## Stac3, SH3 and cysteine-rich domain-containing protein 3, Rattus norvegicus [D3ZQN6]

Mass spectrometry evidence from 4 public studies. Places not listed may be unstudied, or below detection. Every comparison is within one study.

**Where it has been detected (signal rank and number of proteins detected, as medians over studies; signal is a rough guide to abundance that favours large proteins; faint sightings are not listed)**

• plantaris muscle: #280 of 1100 (1 study)
• tibialis anterior muscle: #370 of 640 (1 study)
• skeletal muscle: #1100 of 3400 (1 study)

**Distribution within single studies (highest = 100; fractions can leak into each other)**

• skeletal muscle 100

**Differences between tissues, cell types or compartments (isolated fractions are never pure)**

• defect callus with scaffold vs contralateral bone, diabetic rats, 21 days — femoral bone tissue of rats — 1.8x higher (n=4)
• leg muscle vs kidney — Rattus norvegicus — quantified only in leg muscle (n=4)